Vaccinia virus VACWR034 (Protein K3) [P18378]

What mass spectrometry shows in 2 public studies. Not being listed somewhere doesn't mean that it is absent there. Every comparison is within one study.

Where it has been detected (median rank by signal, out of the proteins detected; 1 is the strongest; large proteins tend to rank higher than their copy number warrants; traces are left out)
- HFFF-TERT fibroblasts (Homo sapiens with Vaccinia virus); rank 3200 of 7200 (1 study)

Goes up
- human HFFF-TERT fibroblasts; vaccinia virus 4 h vs 18 h mock: 7.4-fold (n=3)
- human HFFF-TERT fibroblasts; vaccinia virus 6 h vs 18 h mock: 15-fold (n=3)
- human HFFF-TERT fibroblasts; vaccinia virus 8 h vs 18 h mock: 23-fold (n=3)
- human HFFF-TERT fibroblasts; vaccinia virus 12 h vs 18 h mock: 35-fold (n=3); this study has 3 more such comparisons
- human PANC-1 pancreatic carcinoma cells; vvDD-IL15 vaccinia virus infection vs mock: 3.1-fold (n=4)
- human PANC-1 pancreatic carcinoma cells; vvDD-IL2 vaccinia virus infection vs mock: 2.6-fold (n=4)